Title: PA4222 – Probable ATP-binding component of ABC transporter, Pseudomonas aeruginosa

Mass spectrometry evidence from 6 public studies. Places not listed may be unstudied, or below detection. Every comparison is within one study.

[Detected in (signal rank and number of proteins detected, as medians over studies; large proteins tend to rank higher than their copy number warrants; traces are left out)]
  cultured cells — rank 1100 of 3300 (5 studies, 90 to 1900)
  cultured cells (Pseudomonas aeruginosa with Pseudomonas phage phiKZ) — rank 1100 of 3300 (1 study)

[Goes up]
  Pseudomonas aeruginosa clinical isolate LESB58 grown in cation-adjusted Mueller-Hinton broth | carbenicillin (4 h) vs untreated 4 h control | 2.6-fold (n=4)
  Pseudomonas aeruginosa cultured in LB medium to early stationary phase | oxaborole-resistant mutant 5 vs wild type | quantified only in Mutant 5 (n=4)
  Pseudomonas aeruginosa cultured in LB medium to early stationary phase | oxaborole-resistant mutant 7 vs wild type | quantified only in Mutant 7 (n=4)
  Pseudomonas aeruginosa cultured in LB medium to early stationary phase | oxaborole-resistant mutant 10 vs wild type | quantified only in Mutant 10 (n=4)
  Pseudomonas aeruginosa cultured in LB medium to early stationary phase | oxaborole-resistant mutant 11 vs wild type | quantified only in Mutant 11 (n=4)